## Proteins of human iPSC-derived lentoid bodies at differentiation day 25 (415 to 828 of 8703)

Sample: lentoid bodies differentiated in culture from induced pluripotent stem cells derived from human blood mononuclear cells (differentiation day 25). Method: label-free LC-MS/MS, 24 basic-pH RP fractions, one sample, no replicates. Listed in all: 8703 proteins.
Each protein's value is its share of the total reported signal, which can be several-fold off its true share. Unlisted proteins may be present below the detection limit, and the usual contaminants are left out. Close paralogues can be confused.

PHB2: 0.044%; EIF2S1: 0.044%; SET/SETSIP: 0.043%; LAMA2: 0.043%; QARS1: 0.043%; RPS7: 0.043%; TARS1: 0.043%; EPRS1: 0.043%; PDLIM7: 0.043%; ERP29: 0.043%; NID1: 0.043%; RCC2: 0.043%; GRHPR: 0.043%; PDLIM3: 0.043%; PRMT1: 0.043%; DNM2: 0.042%; USO1: 0.042%; ATP1A1: 0.042%; RUVBL1: 0.042%; FBN2: 0.042%; EIF3C/EIF3CL: 0.042%.
EHD1: 0.042%; PSMA7: 0.042%; COL5A1: 0.042%; TPD52L2: 0.042%; LARS1: 0.041%; GARS1: 0.041%; RTCB: 0.041%; CTNND1: 0.041%; CAPN2: 0.041%; SHMT2: 0.041%; EFTUD2: 0.041%; QPRT: 0.041%; PLD3: 0.04%; SCARB2: 0.04%; PREP: 0.04%; RPL23: 0.04%; RO60: 0.04%; PSMA6: 0.04%; STAU2: 0.04%; PLOD2: 0.04%; RPS15A: 0.04%.
RAB6A: 0.04%; DDAH2: 0.04%; DHX15: 0.04%; PSMC6: 0.04%; COL5A2: 0.04%; NOP58: 0.04%; SNRPD3: 0.04%; EIF4H: 0.039%; XPO1: 0.039%; CNN3: 0.039%; SH3BGRL: 0.039%; FTL: 0.039%; SSB: 0.039%; SUB1: 0.039%; LMNB2: 0.039%; ETF1: 0.039%; CHD4: 0.039%; RPS17: 0.039%; HTRA1: 0.039%; UBR4: 0.039%; MARS1: 0.039%.
TBCA: 0.039%; CAPNS1: 0.039%; HNRNPAB: 0.039%; EML4: 0.038%; SRSF1: 0.038%; PAICS: 0.038%; RPS16: 0.038%; PLCG1: 0.038%; GLUD1: 0.038%; DCTN2: 0.038%; UGP2: 0.038%; EEA1: 0.038%; MAGED2: 0.038%; MXRA5: 0.038%; PGM3: 0.038%; CPSF6: 0.038%; SERPINE2: 0.038%; COL12A1: 0.038%; PAPSS1: 0.038%; RPS2: 0.037%; NIBAN2: 0.037%.
YARS1: 0.037%; GNB2: 0.037%; PSMB1: 0.037%; PSME1: 0.037%; BANF1: 0.037%; ECHS1: 0.037%; CSPG4: 0.037%; CNPY2: 0.037%; PSAT1: 0.037%; MAPK1: 0.037%; ARHGDIA: 0.037%; ELAVL1: 0.037%; GAA: 0.037%; TNPO1: 0.037%; RPL11: 0.036%; ARF1/ARF3: 0.036%; SERBP1: 0.036%; PALLD: 0.036%; SLC3A2: 0.036%; SRRM2: 0.036%; PPP2CA: 0.036%.
RPS20: 0.036%; MOGS: 0.036%; P3H1: 0.036%; RAP1B/RAP1BL: 0.036%; MYO1B: 0.036%; MEST: 0.036%; KTN1: 0.035%; PGM1: 0.035%; ESD: 0.035%; RBM14: 0.035%; KHDRBS1: 0.035%; HSD17B10: 0.035%; TJP1: 0.035%; WARS1: 0.035%; CYB5A: 0.035%; LPP: 0.035%; ETFA: 0.035%; ALDOC: 0.035%; UQCRC1: 0.035%; LRRC47: 0.035%; RPL27A: 0.034%.
RPS6: 0.034%; IGF2BP2: 0.034%; IGF2BP3: 0.034%; CS: 0.034%; MVP: 0.034%; GLG1: 0.034%; NSFL1C: 0.034%; RPS28: 0.034%; TP53BP1: 0.034%; ATOX1: 0.034%; PTGES3: 0.034%; UBE2N: 0.034%; GLRX: 0.034%; YBX1: 0.034%; ARHGAP1: 0.034%; UGGT1: 0.034%; YWHAG: 0.033%; RAB7A: 0.033%; GTF2I: 0.033%; MYO1C: 0.033%; PLOD3: 0.033%.
IDH1: 0.033%; SNRNP70: 0.033%; ATP2A2: 0.033%; PDIA5: 0.033%; ARCN1: 0.033%; FKBP3: 0.033%; PSMD3: 0.033%; LMCD1: 0.033%; SERPINB6: 0.033%; HSD17B4: 0.033%; YWHAB: 0.033%; EGFL7: 0.033%; RPL24: 0.033%; NNMT: 0.033%; IMMT: 0.032%; PSMD6: 0.032%; PGRMC1: 0.032%; ERP44: 0.032%; RAB2A: 0.032%; SEC13: 0.032%; RPS25: 0.032%.
RPL14: 0.032%; EZR: 0.032%; H2AZ2/H2AZ1: 0.032%; NUCB1: 0.032%; THRAP3: 0.032%; CRIP2: 0.032%; MCM4: 0.032%; TWF2: 0.032%; ATP2B1: 0.032%; ARFGEF1: 0.032%; ATAD3A: 0.031%; NOP56: 0.031%; SNRPD1: 0.031%; IFITM3: 0.031%; CAPZA1: 0.031%; CRTAP: 0.031%; SF3A1: 0.031%; HEXB: 0.031%; MTHFD1: 0.031%; ALDH2: 0.031%; UQCRC2: 0.031%.
COL3A1: 0.031%; RSU1: 0.031%; USP5: 0.031%; U2AF2: 0.031%; SLC25A13: 0.031%; EIF3B: 0.031%; OAT: 0.031%; UBA2: 0.03%; SNX2: 0.03%; SLC2A1: 0.03%; PSMC4: 0.03%; AKR1B1: 0.03%; TSN: 0.03%; INF2: 0.03%; PSMA4: 0.03%; P3H3: 0.03%; USP7: 0.03%; TPP1: 0.03%; LTA4H: 0.03%; THY1: 0.03%; RANBP2: 0.03%.
DYNLL1: 0.03%; ACO1: 0.03%; ABCE1: 0.03%; ESYT1: 0.03%; HADHB: 0.03%; ATP5PO: 0.03%; MAT2A: 0.03%; NAMPT: 0.03%; PAFAH1B1: 0.03%; GDI1: 0.03%; RPL8: 0.03%; PSMC1: 0.03%; PAPSS2: 0.03%; SAFB: 0.03%; IKBIP: 0.03%; KARS1: 0.03%; HNRNPF: 0.029%; SVIL: 0.029%; COL21A1: 0.029%; TLN2: 0.029%; EIF4A2: 0.029%.
TNKS1BP1: 0.029%; HSPH1: 0.029%; BCAT1: 0.029%; RECQL: 0.029%; HDGF: 0.029%; TGM2: 0.029%; SEC22B: 0.029%; IGFBP7: 0.029%; PSMD5: 0.029%; CKAP5: 0.029%; CTTN: 0.029%; STRAP: 0.029%; RBMX: 0.029%; PSMD13: 0.029%; EIF5B: 0.029%; TOP1: 0.029%; CD99: 0.029%; PCNA: 0.029%; PSME2: 0.029%; APMAP: 0.029%; SLC25A3: 0.029%.
PRDX3: 0.029%; ISYNA1: 0.029%; UBE2V1: 0.028%; PSMD12: 0.028%; P4HA2: 0.028%; GART: 0.028%; PFKL: 0.028%; PRCP: 0.028%; RPL9: 0.028%; RANBP1: 0.028%; AP3B1: 0.028%; IPO7: 0.028%; ADD3: 0.028%; COL4A1: 0.028%; PSMC3: 0.028%; EIF3M: 0.028%; DES: 0.028%; OGDH: 0.028%; LOXL2: 0.028%; PPP1CA: 0.028%; PSMD14: 0.028%.
KLC1: 0.028%; DLK1: 0.028%; FUS: 0.027%; RTRAF: 0.027%; PRPF19: 0.027%; ADD1: 0.027%; CPXM1: 0.027%; MMP14: 0.027%; CRABP2: 0.027%; PITPNB: 0.027%; CTPS1: 0.027%; UBE2L3: 0.027%; PPP2R5D: 0.027%; PAK2: 0.027%; MACROH2A2: 0.027%; HARS1: 0.027%; FDPS: 0.027%; DNM1L: 0.027%; FKBP4: 0.027%; PSMA3: 0.027%; RPS18: 0.027%.
ANP32B: 0.027%; CNOT1: 0.027%; ATP6V1B2: 0.027%; PFAS: 0.027%; TPT1: 0.027%; PPP1R12A: 0.027%; RPS10: 0.027%; NSF: 0.027%; GSTK1: 0.027%; NUDT5: 0.027%; NACA: 0.027%; TFG: 0.027%; CBX3: 0.027%; DBI: 0.026%; UPF1: 0.026%; SFXN3: 0.026%; AKAP12: 0.026%; EIF4G2: 0.026%; NUP205: 0.026%; PPA1: 0.026%; GLRX3: 0.026%.
TMOD3: 0.026%; RAB11B/RAB11A: 0.026%; XPO7: 0.026%; PFKM: 0.026%; PCYOX1: 0.026%; PSMB7: 0.026%; G6PD: 0.026%; RPL6: 0.026%; EIF3L: 0.026%; PIK3CB: 0.026%; SUPT16H: 0.026%; SNRPB/SNRPN: 0.026%; OLA1: 0.026%; COPS4: 0.026%; RNPEP: 0.026%; SRSF9: 0.026%; G3BP1: 0.026%; STT3A: 0.025%; FLOT2: 0.025%; AP3D1: 0.025%; AGL: 0.025%.
PRKAR1A: 0.025%; YWHAH: 0.025%; PPP1R7: 0.025%; MYL6B: 0.025%; GOT1: 0.025%; GOLGB1: 0.025%; FKBP1A: 0.025%; HINT1: 0.025%; LIMS1: 0.025%; EWSR1: 0.025%; YBX3: 0.025%; COPZ1: 0.025%; ITPR2: 0.025%; TXNL1: 0.025%; SMARCA4: 0.025%; NARS1: 0.025%; LSS: 0.025%; CORO1B: 0.025%; NUTF2: 0.025%; ARHGDIB: 0.025%; SYNPO: 0.025%.
SELENBP1: 0.025%; GOLGA4: 0.024%; TPP2: 0.024%; CDK1: 0.024%; TUBB8: 0.024%; RAD23B: 0.024%; DNAJC13: 0.024%; OSBP: 0.024%; HP1BP3: 0.024%; CTSA: 0.024%; ETFB: 0.024%; ARF4: 0.024%; PYCR1: 0.024%; HNRNPUL1: 0.024%; ALDH7A1: 0.024%; PCOLCE: 0.024%; MTAP: 0.024%; TALDO1: 0.024%; XPNPEP1: 0.024%; CSRP2: 0.024%; PSMD4: 0.024%.
USP14: 0.024%; IFI16: 0.024%; RPL32: 0.024%; UBA6: 0.024%; ARPC5: 0.024%; ATP2B4: 0.024%; CDV3: 0.024%; ERO1A: 0.024%; MAPRE1: 0.024%; NAGK: 0.024%; PDHA1: 0.024%; MSH6: 0.023%; EIF3G: 0.023%; STAT3: 0.023%; GOLGA3: 0.023%; AP2A2: 0.023%; GGH: 0.023%; TMED10: 0.023%; AMPD2: 0.023%; USP9X: 0.023%; SNRPD2: 0.023%.
SH3BGRL3: 0.023%; EGFLAM: 0.023%; MOV10: 0.023%; RAI14: 0.023%; FBL: 0.023%; NADK2: 0.023%; ILK: 0.023%; STOML2: 0.023%; ALYREF: 0.023%; ITGA1: 0.023%; TXN: 0.023%; SLC27A3: 0.023%; GBF1: 0.022%; MCM7: 0.022%; NUP155: 0.022%.